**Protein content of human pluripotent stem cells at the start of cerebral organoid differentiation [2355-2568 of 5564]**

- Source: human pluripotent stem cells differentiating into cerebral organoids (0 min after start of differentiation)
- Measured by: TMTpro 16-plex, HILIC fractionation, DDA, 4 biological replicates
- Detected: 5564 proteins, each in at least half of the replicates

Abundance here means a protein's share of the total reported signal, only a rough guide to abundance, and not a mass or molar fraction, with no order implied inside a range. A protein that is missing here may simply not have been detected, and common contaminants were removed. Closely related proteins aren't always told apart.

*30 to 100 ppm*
- ABCD3 (ATP-binding cassette sub-family D member 3)
- AIP (AH receptor-interacting protein)
- AKAP8 (A-kinase anchor protein 8)
- ANAPC5 (Anaphase-promoting complex subunit 5)
- ANK3 (Ankyrin-3)
- ARF4 (ADP-ribosylation factor 4)
- ARHGAP12 (Rho GTPase-activating protein 12)
- ARID1B (AT-rich interactive domain-containing protein 1B)
- ARID3A (AT-rich interactive domain-containing protein 3A)
- ARIH1 (E3 ubiquitin-protein ligase ARIH1)
- ARL8A (ADP-ribosylation factor-like protein 8A)
- ARMCX3 (Armadillo repeat-containing X-linked protein 3)
- ARPIN (Arpin)
- ASCC1 (Activating signal cointegrator 1 complex subunit 1)
- ATP5MK (ATP synthase F(0) complex subunit k, mitochondrial)
- ATP6AP1 (V-type proton ATPase subunit S1)
- ATP6V0D1 (V-type proton ATPase subunit d 1)
- ATP6V1F (V-type proton ATPase subunit F)
- BCAT2 (Branched-chain-amino-acid aminotransferase, mitochondrial)
- BID (BH3-interacting domain death agonist)
- BROX (BRO1 domain-containing protein BROX)
- BST2 (Bone marrow stromal antigen 2)
- C2orf49 (Ashwin)
- CCDC43 (Coiled-coil domain-containing protein 43)
- CCDC51 (Mitochondrial potassium channel)
- CDC27 (Cell division cycle protein 27 homolog)
- CDCA7L (Cell division cycle-associated 7-like protein)
- CDK9 (Cyclin-dependent kinase 9)
- CEMIP2 (Cell surface hyaluronidase CEMIP2)
- CEP43 (Centrosomal protein 43)
- CETN2 (Centrin-2)
- CHD2 (Chromodomain-helicase-DNA-binding protein 2)
- CHD8 (Chromodomain-helicase-DNA-binding protein 8)
- CHMP7 (Charged multivesicular body protein 7)
- CLTB (Clathrin light chain B)
- CNBP (CCHC-type zinc finger nucleic acid binding protein)
- COA7 (Cytochrome c oxidase assembly factor 7)
- CSRP2 (Cysteine and glycine-rich protein 2)
- CTDP1 (RNA polymerase II subunit A C-terminal domain phosphatase)
- CUTA (Protein CutA)
- CYC1 (Cytochrome c1, heme protein, mitochondrial)
- CYCS (Cytochrome c)
- DARS2 (Aspartate--tRNA ligase, mitochondrial)
- DCPS (m7GpppX diphosphatase)
- DCTN3 (Dynactin subunit 3)
- DCTPP1 (dCTP pyrophosphatase 1)
- DENR (Density-regulated protein)
- DHX38 (Pre-mRNA-splicing factor ATP-dependent RNA helicase PRP16)
- DNAJC10 (DnaJ homolog subfamily C member 10)
- DNAJC5 (DnaJ homolog subfamily C member 5)
- DNPEP (Aspartyl aminopeptidase)
- DST (Dystonin)
- DVL2 (Segment polarity protein dishevelled homolog DVL-2)
- ECI1 (Enoyl-CoA delta isomerase 1, mitochondrial)
- EDC3 (Enhancer of mRNA-decapping protein 3)
- EED (Polycomb protein EED)
- EIF4E (Eukaryotic translation initiation factor 4E)
- EIF4G3 (Eukaryotic translation initiation factor 4 gamma 3)
- EMD (Emerin)
- ESYT2 (Extended synaptotagmin-2)
- EXOC2 (Exocyst complex component 2)
- EXOC3 (Exocyst complex component 3)
- EXOSC5 (Exosome complex component RRP46)
- FAM107B (Protein FAM107B)
- FAM193A (Protein FAM193A)
- FDXR (NADPH:adrenodoxin oxidoreductase, mitochondrial)
- GATAD2B (Transcriptional repressor p66-beta)
- GBA1 (Lysosomal acid glucosylceramidase)
- GCC2 (GRIP and coiled-coil domain-containing protein 2)
- GIGYF1 (GRB10-interacting GYF protein 1)
- GIPC1 (PDZ domain-containing protein GIPC1)
- GNL1 (Guanine nucleotide-binding protein-like 1)
- GNPAT (Dihydroxyacetone phosphate acyltransferase)
- GPKOW (G-patch domain and KOW motifs-containing protein)
- GPX1 (Glutathione peroxidase 1)
- H1-0 (Histone H1.0)
- HEXIM1 (Protein HEXIM1)
- HGS (Hepatocyte growth factor-regulated tyrosine kinase substrate)
- HSDL2 (Hydroxysteroid dehydrogenase-like protein 2)
- INTS1 (Integrator complex subunit 1)
- INTS7 (Integrator complex subunit 7)
- IQGAP3 (Ras GTPase-activating-like protein IQGAP3)
- ITGB5 (Integrin beta-5)
- ITPK1 (Inositol-tetrakisphosphate 1-kinase)
- KIFC1 (Kinesin-like protein KIFC1)
- LAMA1 (Laminin subunit alpha-1)
- LARP7 (La-related protein 7)
- LCMT1 (Leucine carboxyl methyltransferase 1)
- LGALS1 (Galectin-1)
- LZIC (Protein LZIC)
- MAP3K7 (Mitogen-activated protein kinase kinase kinase 7)
- MAVS (Mitochondrial antiviral-signaling protein)
- MEPCE (7SK snRNA methylphosphate capping enzyme)
- METAP1 (Methionine aminopeptidase 1)
- MIF (Macrophage migration inhibitory factor)
- MRM3 (rRNA methyltransferase 3, mitochondrial)
- MRPL2 (Large ribosomal subunit protein uL2m)
- MRPL24 (Large ribosomal subunit protein uL24m)
- MRPL50 (Large ribosomal subunit protein mL50)
- MRPS7 (Small ribosomal subunit protein uS7m)
- MTCH2 (Mitochondrial carrier homolog 2)
- MTPAP (Poly(A) RNA polymerase, mitochondrial)
- NBN (Nibrin)
- NCBP3 (Nuclear cap-binding protein subunit 3)
- NCK1 (SH2/SH3 adapter protein NCK1)
- NDUFA2 (NADH dehydrogenase [ubiquinone] 1 alpha subcomplex subunit 2)
- NDUFA7 (NADH dehydrogenase [ubiquinone] 1 alpha subcomplex subunit 7)
- NDUFAF2 (NADH dehydrogenase [ubiquinone] 1 alpha subcomplex assembly factor 2)
- NDUFB10 (NADH dehydrogenase [ubiquinone] 1 beta subcomplex subunit 10)
- NDUFS4 (NADH dehydrogenase [ubiquinone] iron-sulfur protein 4, mitochondrial)
- NEDD4L (E3 ubiquitin-protein ligase NEDD4-like)
- NELFA (Negative elongation factor A)
- NFU1 (NFU1 iron-sulfur cluster scaffold homolog, mitochondrial)
- NFXL1 (NF-X1-type zinc finger protein NFXL1)
- NIP7 (60S ribosome subunit biogenesis protein NIP7 homolog)
- NIPSNAP3A (Protein NipSnap homolog 3A)
- NME4 (Nucleoside diphosphate kinase, mitochondrial)
- NOSIP (Nitric oxide synthase-interacting protein)
- NUDCD3 (NudC domain-containing protein 3)
- NUP35 (Nucleoporin NUP35)
- NUP58 (Nucleoporin p58/p45)
- NUP85 (Nuclear pore complex protein Nup85)
- NUTF2 (Nuclear transport factor 2)
- OSBPL9 (Oxysterol-binding protein-related protein 9)
- P3H1 (Prolyl 3-hydroxylase 1)
- PCDH11X (Protocadherin-11 X-linked)
- PDE6D (Retinal rod rhodopsin-sensitive cGMP 3',5'-cyclic phosphodiesterase subunit delta)
- PDZD11 (PDZ domain-containing protein 11)
- PELP1 (Proline-, glutamic acid- and leucine-rich protein 1)
- PHAX (Phosphorylated adapter RNA export protein)
- PIK3R4 (Phosphoinositide 3-kinase regulatory subunit 4)
- PIP4K2C (Phosphatidylinositol 5-phosphate 4-kinase type-2 gamma)
- PITHD1 (PITH domain-containing protein 1)
- PITRM1 (Presequence protease, mitochondrial)
- PLS1 (Plastin-1)
- POLDIP2 (Polymerase delta-interacting protein 2)
- PPFIA1 (Liprin-alpha-1)
- PPM1A (Protein phosphatase 1A)
- PPP3R1 (Calcineurin subunit B type 1)
- PQBP1 (Polyglutamine-binding protein 1)
- PRC1 (Protein regulator of cytokinesis 1)
- PREPL (Prolyl endopeptidase-like)
- PRORP (Mitochondrial ribonuclease P catalytic subunit)
- PRPF38A (Pre-mRNA-splicing factor 38A)
- PSMD9 (26S proteasome non-ATPase regulatory subunit 9)
- PSME3IP1 (PSME3-interacting protein)
- PSMG1 (Proteasome assembly chaperone 1)
- PTPRS (Receptor-type tyrosine-protein phosphatase S)
- PTPRZ1 (Receptor-type tyrosine-protein phosphatase zeta)
- RAB1B (Ras-related protein Rab-1B)
- RAB5A (Ras-related protein Rab-5A)
- RABEP1 (Rab GTPase-binding effector protein 1)
- RABGAP1 (Rab GTPase-activating protein 1)
- RACGAP1 (Rac GTPase-activating protein 1)
- RBM5 (RNA-binding protein 5)
- RBP1 (Retinol-binding protein 1)
- RER1 (Protein RER1)
- REXO2 (Oligoribonuclease, mitochondrial)
- RHOT2 (Mitochondrial Rho GTPase 2)
- RMDN1 (Regulator of microtubule dynamics protein 1)
- RNF2 (E3 ubiquitin-protein ligase RING2)
- ROCK2 (Rho-associated protein kinase 2)
- RSL24D1 (Probable ribosome biogenesis protein RLP24)
- S100A13 (Protein S100-A13)
- SALL2 (Sal-like protein 2)
- SCLY (Selenocysteine lyase)
- SCYL1 (N-terminal kinase-like protein)
- SEC23A (Protein transport protein Sec23A)
- SEC61B (Protein transport protein Sec61 subunit beta)
- SEPTIN3 (Neuronal-specific septin-3)
- SETD2 (Histone-lysine N-methyltransferase SETD2)
- SIRT1 (NAD-dependent protein deacetylase sirtuin-1)
- SKA3 (Spindle and kinetochore-associated protein 3)
- SMAP1 (Stromal membrane-associated protein 1)
- SMG1 (Serine/threonine-protein kinase SMG1)
- SMG6 (Telomerase-binding protein EST1A)
- SMPD4 (Sphingomyelin phosphodiesterase 4)
- SPCS1 (Signal peptidase complex subunit 1)
- SPIN1 (Spindlin-1)
- STK38 (Serine/threonine-protein kinase 38)
- STX5 (Syntaxin-5)
- SV2A (Synaptic vesicle glycoprotein 2A)
- SYT1 (Synaptotagmin-1)
- TBL2 (Transducin beta-like protein 2)
- TCEAL4 (Transcription elongation factor A protein-like 4)
- TCF3 (Transcription factor E2-alpha)
- TELO2 (Telomere length regulation protein TEL2 homolog)
- TFIP11 (Tuftelin-interacting protein 11)
- TIMM8B (Mitochondrial import inner membrane translocase subunit Tim8 B)
- TMEM87A (Transmembrane protein 87A)
- TMX2 (Thioredoxin-related transmembrane protein 2)
- TOMM20 (Mitochondrial import receptor subunit TOM20 homolog)
- TP53I3 (Quinone oxidoreductase PIG3)
- TRAPPC8 (Trafficking protein particle complex subunit 8)
- TRUB1 (Pseudouridylate synthase TRUB1)
- TTF2 (Transcription termination factor 2)
- TTI1 (TELO2-interacting protein 1 homolog)
- TUBB3 (Tubulin beta-3 chain)
- TUBB6 (Tubulin beta-6 chain)
- TXNDC9 (Thioredoxin domain-containing protein 9)
- UBQLN2 (Ubiquilin-2)
- UBQLN4 (Ubiquilin-4)
- UFSP2 (Ufm1-specific protease 2)
- USP15 (Ubiquitin carboxyl-terminal hydrolase 15)
- USP47 (Ubiquitin carboxyl-terminal hydrolase 47)
- VPS33B (Vacuolar protein sorting-associated protein 33B)
- VWA5A (von Willebrand factor A domain-containing protein 5A)
- WASHC2A (WASH complex subunit 2A)
- WBP2 (WW domain-binding protein 2)
- WDR46 (WD repeat-containing protein 46)
- WDR6 (tRNA (34-2'-O)-methyltransferase regulator WDR6)
- YEATS4 (YEATS domain-containing protein 4)
- ZC3H13 (Zinc finger CCCH domain-containing protein 13)
- ZCCHC3 (Zinc finger CCHC domain-containing protein 3)